Plasmodium berghei PBANKA_0912100 (casein kinase 1, putative)

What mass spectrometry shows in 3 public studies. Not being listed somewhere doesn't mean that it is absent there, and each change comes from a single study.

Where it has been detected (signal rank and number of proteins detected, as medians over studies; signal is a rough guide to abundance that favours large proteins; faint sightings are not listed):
• schizonts [#280 of 1800 (1 study)]
• zygotes [#460 of 1200 (1 study)]
• salivary gland (Anopheles gambiae with Plasmodium berghei) [#1900 of 3000 (1 study)]

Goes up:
• salivary glands of adult female Anopheles gambiae mosquitoes | Plasmodium berghei infection vs uninfected | quantified only in P. berghei infected (n=3)